Title: Glycine max LOC100816527 (Cystatin domain-containing protein)

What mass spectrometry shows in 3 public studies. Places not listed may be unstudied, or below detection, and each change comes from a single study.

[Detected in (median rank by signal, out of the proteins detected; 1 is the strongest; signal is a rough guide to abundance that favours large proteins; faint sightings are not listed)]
- alternative protein food | #1600 of 4300 (1 study)
- root | #2200 of 5500 (1 study)
- radicle | #1800 of 3100 (1 study)